# Mus musculus C2 Complement C2

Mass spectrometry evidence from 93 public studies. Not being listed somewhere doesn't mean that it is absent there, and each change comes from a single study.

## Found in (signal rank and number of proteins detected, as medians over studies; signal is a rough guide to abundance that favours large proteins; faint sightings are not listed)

blood serum; rank 110 of 520 (5 studies, 8 to 200)
ascites; rank 220 of 1500 (2 studies, 160 to 290)
cerebrospinal fluid; rank 250 of 1100 (7 studies, 160 to 440)
blood plasma; rank 190 of 450 (18 studies, middle half 150 to 230)
efferent mesenteric lymph; rank 180 of 350 (1 study)
blood plasma (Mus musculus with Candida albicans); rank 220 of 450 (1 study)
bronchoalveolar lavage fluid; rank 440 of 1900 (2 studies, 280 to 610)
urine; rank 440 of 1300 (2 studies, 160 to 710)
amniotic fluid; rank 350 of 530 (1 study)
synovial fluid; rank 850 of 2000 (1 study)
gonadal adipose tissue; rank 2600 of 6400 (1 study)
subcutaneous white adipose tissue; rank 2600 of 6100 (3 studies, 2400 to 4900)
Y1 cells; rank 2000 of 3400 (1 study)
bloodstream-form parasites (Trypanosoma brucei brucei with Mus musculus); rank 2600 of 5300 (1 study)
brown adipose tissue; rank 2600 of 5300 (2 studies, 510 to 4700)
heart; rank 2600 of 4700 (2 studies, 690 to 4500)
visceral adipose tissue; rank 3700 of 8700 (1 study)
lung; rank 3200 of 6600 (6 studies, 630 to 5200)
liver; rank 3500 of 7000 (13 studies, middle half 2700 to 4000)
colon; rank 3600 of 7500 (1 study)
kidney; rank 3200 of 5900 (3 studies, 1200 to 3800)
epididymal white adipose tissue; rank 3600 of 6700 (2 studies, 3100 to 4100)
lung tumor; rank 3300 of 5500 (1 study)
subcutaneous adipose tissue; rank 4100 of 8700 (1 study)
sciatic nerve; rank 3800 of 7000 (3 studies, 3500 to 4000)
diaphragm; rank 3700 of 6100 (1 study)
adipose tissue; rank 3800 of 6500 (1 study)
spleen; rank 3900 of 6600 (3 studies, 1800 to 5900)
heart left ventricle; rank 3500 of 5100 (1 study)
ovary; rank 3900 of 5900 (1 study)
podocytes; rank 4500 of 7400 (1 study)
bone marrow; rank 4800 of 7600 (2 studies, 3900 to 5800)
brain; rank 5800 of 11000 (1 study)
CD8+ T cells; rank 5000 of 7700 (1 study)
mammary xenograft tumor (Homo sapiens with Mus musculus); rank 5300 of 8100 (1 study)
thoracic aorta; rank 5400 of 7900 (1 study)
spinal cord macrophages; rank 5600 of 8400 (1 study)

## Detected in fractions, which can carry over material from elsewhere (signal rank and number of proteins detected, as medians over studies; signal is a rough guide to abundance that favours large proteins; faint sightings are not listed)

Tm1 cells, culture medium; rank 48 of 940 (1 study)
reprogrammed hepatocytes, culture medium; rank 87 of 1700 (1 study)
cancer-associated fibroblasts, culture medium; rank 140 of 3400 (1 study)
Renca cells, extracellular vesicles; rank 130 of 840 (1 study)
blood serum, glycoprotein enrichment; rank 110 of 600 (1 study)
primary hepatocytes, culture medium; rank 270 of 2900 (1 study)
blood serum, depleted of abundant proteins; rank 130 of 680 (2 studies, 120 to 140)
brain endothelial cells, extracellular vesicles; rank 870 of 4900 (1 study)

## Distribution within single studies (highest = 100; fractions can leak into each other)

kidney 100, liver 99, brain 31
subcutaneous white adipose tissue 100, gonadal adipose tissue 90, lung 66, heart 59, down to large intestine 27

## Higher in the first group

amniotic fluid of mouse fetuses | day 17 vs day 11 | 4.8-fold (n=3)
blood plasma of TCRα-deficient mice | Candida albicans infection vs naive, in TCRα-deficient mice | 1.6-fold (n=6)
blood plasma of 8-week-old TCRα-knockout mice | yeast infection (72 h) vs naive, in TCRα-knockout mice | 1.6-fold (n=6)
blood plasma of haptoglobin-knockout mice | 5 days after Trypanosoma brucei brucei infection vs before infection, in haptoglobin-knockout mice | 2.6-fold (n=4)
blood plasma of C57BL/6 (Black) mice | 12 days after Trypanosoma brucei brucei infection vs before infection, in control Black mice | 2.9-fold (n=3)
serum of adult male DBA/2 mice | malaria-associated ARDS at 7 days post-infection vs uninfected control | 1.6-fold (n=4)
serum of adult male DBA/2 mice | malaria-associated ARDS at 9 days post-infection vs uninfected control | 1.6-fold (n=4)
brown adipose tissue of adult mice | germline Ucp1 knockout vs wild type | 1.5-fold (n=8)
kidney of adult male C57BL/6 mice | sepsis-associated acute kidney injury vs sepsis without kidney injury, both 24 h after LPS | 2.1-fold (n=6)
liver of mice | advanced NASH (fibrotic) vs normal | 2.1-fold (n=8)
cytoplasmic fraction of livers from 3-month-old C57BL/6 mice | hepatocyte-specific Atg7 knockout vs control | 4.6-fold
cytoplasmic fraction of livers from 3-month-old C57BL/6 mice | hepatocyte Atg7 knockout with p62 S351A vs control | 4.4-fold
pancreas of mice | cerulein-induced acute pancreatitis vs sham | 2.1-fold (n=6)
sciatic nerve of C57BL/6J mice | 14-week-old vs 4-week-old females | 1.6-fold (n=3)
superior mesenteric artery of 14-week-old mice | smooth muscle-specific LRP1 knockout vs wild type | quantified only in LRP1 knockout (n=4)

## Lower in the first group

small extracellular vesicles from mouse brain endothelial cells | 1 µM angiotensin II vs control | 2.1-fold (n=3)
medium conditioned for 24 h by gonadal white adipose tissue adipocytes from high-fat-diet-fed mice | medium from Atg7 knockout adipocytes vs medium from wild type adipocytes, both on high-fat diet | 3.8-fold (n=4)
inguinal white adipose tissue of adult male C57BL/6J mice | high-fat diet-induced obesity vs chow-fed control | 2.7-fold (n=5)
kidney of C57BL/6J mice | 4 weeks vs 1 week of age | 2.1-fold (n=10)
liver of mice | liver-specific Lonp1 knockout vs wild type | 2.3-fold (n=3)
sciatic nerve of 12-week-old female mice | spared nerve injury vs sham surgery, 7 days after | 1.6-fold (n=6)
visceral white adipose tissue of adult male C57BL/6 mice | high-fat diet vs control diet | 2-fold (n=6)
visceral white adipose tissue of adult male C57BL/6 mice | high-fat diet in low responders vs control diet | 2-fold (n=6)

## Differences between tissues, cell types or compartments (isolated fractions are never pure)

Mus musculus | kidney vs brain | 3.2-fold higher (n=2)
Mus musculus | liver vs brain | 3.1-fold higher (n=2)